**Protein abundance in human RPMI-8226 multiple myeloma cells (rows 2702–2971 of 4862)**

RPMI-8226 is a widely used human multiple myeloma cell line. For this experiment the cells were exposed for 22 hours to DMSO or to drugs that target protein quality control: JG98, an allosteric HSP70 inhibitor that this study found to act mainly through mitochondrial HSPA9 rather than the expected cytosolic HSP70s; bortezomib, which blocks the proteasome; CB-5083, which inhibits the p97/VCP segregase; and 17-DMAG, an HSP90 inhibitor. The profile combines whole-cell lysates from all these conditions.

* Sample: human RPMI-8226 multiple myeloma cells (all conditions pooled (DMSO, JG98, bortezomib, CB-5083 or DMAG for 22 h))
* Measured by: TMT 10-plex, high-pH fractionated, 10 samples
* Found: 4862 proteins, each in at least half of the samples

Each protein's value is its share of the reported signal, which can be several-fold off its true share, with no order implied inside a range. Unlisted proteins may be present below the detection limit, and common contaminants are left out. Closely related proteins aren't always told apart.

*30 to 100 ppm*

| Gene | Protein id | Protein |
| --- | --- | --- |
| AAGAB | Q6PD74 | Alpha- and gamma-adaptin-binding protein p34 |
| AAR2 | Q9Y312 | Protein AAR2 homolog |
| ABRACL | Q9P1F3 | Costars family protein ABRACL |
| ACOX1 | Q15067 | Peroxisomal acyl-coenzyme A oxidase 1 |
| ACSS2 | Q9NR19 | Acetyl-coenzyme A synthetase, cytoplasmic |
| ADD2 | P35612 | Beta-adducin |
| ADISSP | Q9GZN8 | Adipose-secreted signaling protein |
| AFDN | P55196 | Afadin |
| AFG2A | Q8NB90 | ATPase family gene 2 protein homolog A |
| ALDH6A1 | Q02252 | Methylmalonate-semialdehyde/malonate-semialdehyde dehydrogenase [acylating], mitochondrial |
| AP3M1 | Q9Y2T2 | AP-3 complex subunit mu-1 |
| AP3S1 | Q92572 | AP-3 complex subunit sigma-1 |
| ARAF | P10398 | Serine/threonine-protein kinase A-Raf |
| ARF6 | P62330 | ADP-ribosylation factor 6 |
| ARFGAP1 | Q8N6T3 | ADP-ribosylation factor GTPase-activating protein 1 |
| ARK2N | Q96B23 | Protein ARK2N |
| ARL1 | P40616 | ADP-ribosylation factor-like protein 1 |
| ARL3 | P36405 | ADP-ribosylation factor-like protein 3 |
| ARMC6 | Q6NXE6 | Armadillo repeat-containing protein 6 |
| AVEN | Q9NQS1 | Cell death regulator Aven |
| BABAM1 | Q9NWV8 | BRISC and BRCA1-A complex member 1 |
| BABAM2 | Q9NXR7 | BRISC and BRCA1-A complex member 2 |
| BAG5 | Q9UL15 | BAG family molecular chaperone regulator 5 |
| BCL2L1 | Q07817 | Bcl-2-like protein 1 |
| BLOC1S2 | Q6QNY1 | Biogenesis of lysosome-related organelles complex 1 subunit 2 |
| BPNT2 | Q9NX62 | Golgi-resident adenosine 3',5'-bisphosphate 3'-phosphatase |
| BTF3L4 | Q96K17 | Transcription factor BTF3 homolog 4 |
| BTN3A3 | O00478 | Butyrophilin subfamily 3 member A3 |
| BUD13 | Q9BRD0 | BUD13 homolog |
| BUD23 | O43709 | 18S rRNA (guanine-N(7))-methyltransferase |
| C11orf54 | Q9H0W9 | Ester hydrolase C11orf54 |
| C8orf33 | Q9H7E9 | UPF0488 protein C8orf33 |
| CARMIL2 | Q6F5E8 | Capping protein, Arp2/3 and myosin-I linker protein 2 |
| CASP10 | Q92851 | Caspase-10 |
| CC2D1A | Q6P1N0 | Coiled-coil and C2 domain-containing protein 1A |
| CCDC50 | Q8IVM0 | Coiled-coil domain-containing protein 50 |
| CCDC59 | Q9P031 | Thyroid transcription factor 1-associated protein 26 |
| CCNB1 | P14635 | G2/mitotic-specific cyclin-B1 |
| CD46 | P15529 | Membrane cofactor protein |
| CDC123 | O75794 | Translation initiation factor eIF2 assembly protein |
| CDC26 | Q8NHZ8 | Anaphase-promoting complex subunit CDC26 |
| CDC34 | P49427 | Ubiquitin-conjugating enzyme E2 R1 |
| CDC42SE2 | Q9NRR3 | CDC42 small effector protein 2 |
| CDKAL1 | Q5VV42 | Threonylcarbamoyladenosine tRNA methylthiotransferase |
| CELF1 | Q92879 | CUGBP Elav-like family member 1 |
| CEP85 | Q6P2H3 | Centrosomal protein of 85 kDa |
| CHAC2 | Q8WUX2 | Glutathione-specific gamma-glutamylcyclotransferase 2 |
| CHAF1A | Q13111 | Chromatin assembly factor 1 subunit A |
| CHAF1B | Q13112 | Chromatin assembly factor 1 subunit B |
| CHLSN | Q9BRJ6 | Protein cholesin |
| CHMP7 | Q8WUX9 | Charged multivesicular body protein 7 |
| CHTF18 | Q8WVB6 | Chromosome transmission fidelity protein 18 homolog |
| CIAO2A | Q9H5X1 | Cytosolic iron-sulfur assembly component 2A |
| CIB1 | Q99828 | Calcium and integrin-binding protein 1 |
| CKS1B | P61024 | Cyclin-dependent kinases regulatory subunit 1 |
| CLASP2 | O75122 | CLIP-associating protein 2 |
| CLPTM1L | Q96KA5 | Lipid scramblase CLPTM1L |
| CMTR1 | Q8N1G2 | Cap-specific mRNA (nucleoside-2'-O-)-methyltransferase 1 |
| COA4 | Q9NYJ1 | Cytochrome c oxidase assembly factor 4 homolog, mitochondrial |
| COG4 | Q9H9E3 | Conserved oligomeric Golgi complex subunit 4 |
| COLGALT1 | Q8NBJ5 | Procollagen galactosyltransferase 1 |
| COQ8A | Q8NI60 | Atypical kinase COQ8A, mitochondrial |
| CPD | O75976 | Carboxypeptidase D |
| CRTAP | O75718 | Cartilage-associated protein |
| CWF19L2 | Q2TBE0 | CWF19-like protein 2 |
| CYBA | P13498 | Cytochrome b-245 light chain |
| CYFIP2 | Q96F07 | Cytoplasmic FMR1-interacting protein 2 |
| DAXX | Q9UER7 | Death domain-associated protein 6 |
| DCAF1 | Q9Y4B6 | DDB1- and CUL4-associated factor 1 |
| DCP1A | Q9NPI6 | mRNA-decapping enzyme 1A |
| DDX19B | Q9UMR2 | ATP-dependent RNA helicase DDX19B |
| DHRS4 | Q9BTZ2 | Dehydrogenase/reductase SDR family member 4 |
| DHX33 | Q9H6R0 | ATP-dependent RNA helicase DHX33 |
| DHX57 | Q6P158 | Putative ATP-dependent RNA helicase DHX57 |
| DICER1 | Q9UPY3 | Endoribonuclease Dicer |
| DUS3L | Q96G46 | tRNA-dihydrouridine(47) synthase [NAD(P)(+)]-like |
| DUSP12 | Q9UNI6 | Dual specificity protein phosphatase 12 |
| ECE2 | O60344 | Endothelin-converting enzyme 2 |
| ECSIT | Q9BQ95 | Evolutionarily conserved signaling intermediate in Toll pathway, mitochondrial |
| EED | O75530 | Polycomb protein EED |
| EFL1 | Q7Z2Z2 | Elongation factor-like GTPase 1 |
| EHMT2 | Q96KQ7 | Histone-lysine N-methyltransferase EHMT2 |
| EIF3F | O00303 | Eukaryotic translation initiation factor 3 subunit F |
| EIF4EBP1 | Q13541 | Eukaryotic translation initiation factor 4E-binding protein 1 |
| EP300 | Q09472 | Histone acetyltransferase p300 |
| EPB41L1 | Q9H4G0 | Band 4.1-like protein 1 |
| EPCAM | P16422 | Epithelial cell adhesion molecule |
| EPS15 | P42566 | Epidermal growth factor receptor substrate 15 |
| EXOC3 | O60645 | Exocyst complex component 3 |
| EXOC7 | Q9UPT5 | Exocyst complex component 7 |
| FAHD1 | Q6P587 | Oxaloacetate tautomerase FAHD1, mitochondrial |
| FAM50A | Q14320 | Protein FAM50A |
| FANCD2 | Q9BXW9 | Fanconi anemia group D2 protein |
| FASTKD5 | Q7L8L6 | FAST kinase domain-containing protein 5, mitochondrial |
| FBLL1 | A6NHQ2 | RNA 2'-O-methyltransferase FBLL1 |
| FN3KRP | Q9HA64 | Ketosamine-3-kinase |
| FTL | P02792 | Ferritin light chain |
| GADD45GIP1 | Q8TAE8 | Large ribosomal subunit protein mL64 |
| GAK | O14976 | Cyclin-G-associated kinase |
| GALE | Q14376 | UDP-glucose 4-epimerase |
| GCLM | P48507 | Glutamate--cysteine ligase regulatory subunit |
| GCSH | P23434 | Glycine cleavage system H protein, mitochondrial |
| GDI1 | P31150 | Rab GDP dissociation inhibitor alpha |
| GLRX5 | Q86SX6 | Glutaredoxin-related protein 5, mitochondrial |
| GOSR1 | O95249 | Golgi SNAP receptor complex member 1 |
| GSK3B | P49841 | Glycogen synthase kinase-3 beta |
| GTF2B | Q00403 | Transcription initiation factor IIB |
| GTF2E1 | P29083 | General transcription factor IIE subunit 1 |
| GTF2E2 | P29084 | Transcription initiation factor IIE subunit beta |
| HABP2 | Q14520 | Factor VII-activating protease |
| HBS1L | Q9Y450 | HBS1-like protein |
| HERC2 | O95714 | E3 ubiquitin-protein ligase HERC2 |
| HERC5 | Q9UII4 | E3 ISG15--protein ligase HERC5 |
| INF2 | Q27J81 | Inverted formin-2 |
| ITGB1 | P05556 | Integrin beta-1 |
| JAK1 | P23458 | Tyrosine-protein kinase JAK1 |
| JMJD6 | Q6NYC1 | Bifunctional arginine demethylase and lysyl-hydroxylase JMJD6 |
| JSRP1 | Q96MG2 | Junctional sarcoplasmic reticulum protein 1 |
| KDM3A | Q9Y4C1 | Lysine-specific demethylase 3A |
| KGD4 | P82909 | Alpha-ketoglutarate dehydrogenase component 4 |
| KIF15 | Q9NS87 | Kinesin-like protein KIF15 |
| KMT2A | Q03164 | Histone-lysine N-methyltransferase 2A |
| LAMP1 | P11279 | Lysosome-associated membrane glycoprotein 1 |
| LAMTOR1 | Q6IAA8 | Ragulator complex protein LAMTOR1 |
| LAMTOR5 | O43504 | Ragulator complex protein LAMTOR5 |
| LANCL1 | O43813 | Glutathione S-transferase LANCL1 |
| LEMD3 | Q9Y2U8 | Inner nuclear membrane protein Man1 |
| LGALS3 | P17931 | Galectin-3 |
| LHPP | Q9H008 | Phospholysine phosphohistidine inorganic pyrophosphate phosphatase |
| LRIF1 | Q5T3J3 | Ligand-dependent nuclear receptor-interacting factor 1 |
| LSM1 | O15116 | U6 snRNA-associated Sm-like protein LSm1 |
| LSM8 | O95777 | U6 snRNA-associated Sm-like protein LSm8 |
| LSR | Q86X29 | Lipolysis-stimulated lipoprotein receptor |
| LUC7L | Q9NQ29 | Putative RNA-binding protein Luc7-like 1 |
| MAIP1 | Q8WWC4 | m-AAA protease-interacting protein 1, mitochondrial |
| MAP2K3 | P46734 | Dual specificity mitogen-activated protein kinase kinase 3 |
| MAPKAPK2 | P49137 | MAP kinase-activated protein kinase 2 |
| MECR | Q9BV79 | Enoyl-[acyl-carrier-protein] reductase, mitochondrial |
| MEMO1 | Q9Y316 | Protein MEMO1 |
| MFN2 | O95140 | Mitofusin-2 |
| MGST1 | P10620 | Microsomal glutathione S-transferase 1 |
| MIPEP | Q99797 | Mitochondrial intermediate peptidase |
| MNAT1 | P51948 | CDK-activating kinase assembly factor MAT1 |
| MOB1A/MOB1B | Q9H8S9 | MOB kinase activator 1A |
| MRM3 | Q9HC36 | rRNA methyltransferase 3, mitochondrial |
| MRPL23 | Q16540 | Large ribosomal subunit protein uL23m |
| MRPL39 | Q9NYK5 | Large ribosomal subunit protein mL39 |
| MRPS12 | O15235 | Small ribosomal subunit protein uS12m |
| MRPS17 | Q9Y2R5 | Small ribosomal subunit protein uS17m |
| MRPS33 | Q9Y291 | Small ribosomal subunit protein mS33 |
| MSH3 | P20585 | DNA mismatch repair protein Msh3 |
| MTIF2 | P46199 | Translation initiation factor IF-2, mitochondrial |
| MTMR14 | Q8NCE2 | Phosphatidylinositol-3,5-bisphosphate 3-phosphatase MTMR14 |
| MYH14 | Q7Z406 | Myosin-14 |
| NCOR1 | O75376 | Nuclear receptor corepressor 1 |
| NCSTN | Q92542 | Nicastrin |
| NDRG3 | Q9UGV2 | Protein NDRG3 |
| NDUFA12 | Q9UI09 | NADH dehydrogenase [ubiquinone] 1 alpha subcomplex subunit 12 |
| NDUFB6 | O95139 | NADH dehydrogenase [ubiquinone] 1 beta subcomplex subunit 6 |
| NDUFC2/NDUFC2-KCTD14 | O95298 | NADH dehydrogenase [ubiquinone] 1 subunit C2 |
| NECAP2 | Q9NVZ3 | Adaptin ear-binding coat-associated protein 2 |
| NEK7 | Q8TDX7 | Serine/threonine-protein kinase Nek7 |
| NFIA/NFIB/NFIX | Q12857 | Nuclear factor 1 A-type |
| NFXL1 | Q6ZNB6 | NF-X1-type zinc finger protein NFXL1 |
| NME3 | Q13232 | Nucleoside diphosphate kinase 3 |
| NOC4L | Q9BVI4 | Nucleolar complex protein 4 homolog |
| NOL8 | Q76FK4 | Nucleolar protein 8 |
| NOTCH2 | Q04721 | Neurogenic locus notch homolog protein 2 |
| NUDCD1 | Q96RS6 | NudC domain-containing protein 1 |
| NUDT16 | Q96DE0 | U8 snoRNA-decapping enzyme |
| NUP160 | Q12769 | Nuclear pore complex protein Nup160 |
| NUP188 | Q5SRE5 | Nucleoporin NUP188 |
| OSBPL11 | Q9BXB4 | Oxysterol-binding protein-related protein 11 |
| OTUD5 | Q96G74 | OTU domain-containing protein 5 |
| P3H1 | Q32P28 | Prolyl 3-hydroxylase 1 |
| P4HA2 | O15460 | Prolyl 4-hydroxylase subunit alpha-2 |
| PCBD1 | P61457 | Pterin-4-alpha-carbinolamine dehydratase |
| PDK1 | Q15118 | [Pyruvate dehydrogenase (acetyl-transferring)] kinase isozyme 1, mitochondrial |
| PDLIM7 | Q9NR12 | PDZ and LIM domain protein 7 |
| PHC2 | Q8IXK0 | Polyhomeotic-like protein 2 |
| PHF10 | Q8WUB8 | PHD finger protein 10 |
| PIH1D1 | Q9NWS0 | PIH1 domain-containing protein 1 |
| PIK3C3 | Q8NEB9 | Phosphatidylinositol 3-kinase catalytic subunit type 3 |
| PINX1 | Q96BK5 | PIN2/TERF1-interacting telomerase inhibitor 1 |
| PLPBP | O94903 | Pyridoxal phosphate homeostasis protein |
| PLRG1 | O43660 | Pleiotropic regulator 1 |
| POLR1B | Q9H9Y6 | DNA-directed RNA polymerase I subunit RPA2 |
| POLR2E | P19388 | DNA-directed RNA polymerases I, II, and III subunit RPABC1 |
| PPL | O60437 | Periplakin |
| PPOX | P50336 | Protoporphyrinogen oxidase |
| PSMD8 | P48556 | 26S proteasome non-ATPase regulatory subunit 8 |
| PSME4 | Q14997 | Proteasome activator complex subunit 4 |
| PTBP3 | O95758 | Polypyrimidine tract-binding protein 3 |
| PTPA | Q15257 | Serine/threonine-protein phosphatase 2A activator |
| PTPN23 | Q9H3S7 | Tyrosine-protein phosphatase non-receptor type 23 |
| QTRT1 | Q9BXR0 | Queuine tRNA-ribosyltransferase catalytic subunit 1 |
| RAB3GAP2 | Q9H2M9 | Rab3 GTPase-activating protein non-catalytic subunit |
| RAB5A | P20339 | Ras-related protein Rab-5A |
| RDH11 | Q8TC12 | Retinol dehydrogenase 11 |
| RDH13 | Q8NBN7 | Retinol dehydrogenase 13 |
| RHEB | Q15382 | GTP-binding protein Rheb |
| ROCK2 | O75116 | Rho-associated protein kinase 2 |
| RTN4IP1 | Q8WWV3 | NAD(P)H oxidoreductase RTN4IP1, mitochondrial |
| SAR1B | Q9Y6B6 | Small COPII coat GTPase SAR1B |
| SCAF1 | Q9H7N4 | Splicing factor, arginine/serine-rich 19 |
| SCARB1 | Q8WTV0 | Scavenger receptor class B member 1 |
| SCD | O00767 | Stearoyl-CoA desaturase |
| SDE2 | Q6IQ49 | Splicing regulator SDE2 |
| SETD3 | Q86TU7 | Actin-histidine N-methyltransferase |
| SF3B5 | Q9BWJ5 | Splicing factor 3B subunit 5 |
| SKA3 | Q8IX90 | Spindle and kinetochore-associated protein 3 |
| SLC12A7 | Q9Y666 | Solute carrier family 12 member 7 |
| SLC16A3 | O15427 | Monocarboxylate transporter 4 |
| SLC30A1 | Q9Y6M5 | Proton-coupled zinc antiporter SLC30A1 |
| SLC38A5 | Q8WUX1 | Sodium-coupled neutral amino acid transporter 5 |
| SLU7 | O95391 | Pre-mRNA-splicing factor SLU7 |
| SP1 | P08047 | Transcription factor Sp1 |
| SPANXB1/SPANXA1 | Q9NS25 | Sperm protein associated with the nucleus on the X chromosome B1 |
| SPAST | Q9UBP0 | Spastin |
| SPCS1 | Q9Y6A9 | Signal peptidase complex subunit 1 |
| SPTLC1 | O15269 | Serine palmitoyltransferase 1 |
| SRA1 | Q9HD15 | Steroid receptor RNA activator 1 |
| STAT2 | P52630 | Signal transducer and activator of transcription 2 |
| STRN | O43815 | Striatin |
| STX5 | Q13190 | Syntaxin-5 |
| SUN1 | O94901 | SUN domain-containing protein 1 |
| SURF1 | Q15526 | Surfeit locus protein 1 |
| SURF2 | Q15527 | Surfeit locus protein 2 |
| SYNRG | Q9UMZ2 | Synergin gamma |
| SZRD1 | Q7Z422 | SUZ RNA-binding domain-containing |
| TACC3 | Q9Y6A5 | Transforming acidic coiled-coil-containing protein 3 |
| TAF9 | Q16594 | Transcription initiation factor TFIID subunit 9 |
| TASOR | Q9UK61 | Protein TASOR |
| TATDN1 | Q6P1N9 | Deoxyribonuclease TATDN1 |
| TBCC | Q15814 | Tubulin-specific chaperone C |
| TBCD | Q9BTW9 | Tubulin-specific chaperone D |
| TBK1 | Q9UHD2 | Serine/threonine-protein kinase TBK1 |
| TFIP11 | Q9UBB9 | Tuftelin-interacting protein 11 |
| TIA1 | P31483 | Cytotoxic granule associated RNA binding protein TIA1 |
| TIMM21 | Q9BVV7 | Mitochondrial import inner membrane translocase subunit Tim21 |
| TLE3 | Q04726 | Transducin-like enhancer protein 3 |
| TMED7 | Q9Y3B3 | Transmembrane emp24 domain-containing protein 7 |
| TMEM230 | Q96A57 | Transmembrane protein 230 |
| TMF1 | P82094 | TATA element modulatory factor |
| TNFSF13B | Q9Y275 | Tumor necrosis factor ligand superfamily member 13B |
| TOE1 | Q96GM8 | Target of EGR1 protein 1 |
| TOPBP1 | Q92547 | DNA topoisomerase 2-binding protein 1 |
| TOR1AIP2 | Q8NFQ8 | Torsin-1A-interacting protein 2 |
| TPRKB | Q9Y3C4 | EKC/KEOPS complex subunit TPRKB |
| TRABD | Q9H4I3 | TraB domain-containing protein |
| TRIM65 | Q6PJ69 | E3 ubiquitin-protein ligase TRIM65 |
| TSG101 | Q99816 | Tumor susceptibility gene 101 protein |
| TWF1 | Q12792 | Twinfilin-1 |
| TXN2 | Q99757 | Thioredoxin, mitochondrial |
| TXNIP | Q9H3M7 | Thioredoxin-interacting protein |
| UBA52 | P62987 | Ubiquitin-ribosomal protein eL40 fusion protein |
| UBXN7 | O94888 | UBX domain-containing protein 7 |
| UCK2 | Q9BZX2 | Uridine-cytidine kinase 2 |
| UNC93B1 | Q9H1C4 | Protein unc-93 homolog B1 |
| USP16 | Q9Y5T5 | Ubiquitin carboxyl-terminal hydrolase 16 |
| USP48 | Q86UV5 | Ubiquitin carboxyl-terminal hydrolase 48 |
| UTP6 | Q9NYH9 | U3 small nucleolar RNA-associated protein 6 homolog |
| VPS26A | O75436 | Vacuolar protein sorting-associated protein 26A |
| WIZ | O95785 | Protein Wiz |
| XAF1 | Q6GPH4 | XIAP-associated factor 1 |
| YJU2 | Q9BW85 | Splicing factor YJU2 |
| ZBP1 | Q9H171 | Z-DNA-binding protein 1 |
| ZC3H8 | Q8N5P1 | Zinc finger CCCH domain-containing protein 8 |
| ZNF512 | Q96ME7 | Zinc finger protein 512 |
| ZNF706 | Q9Y5V0 | Zinc finger protein 706 |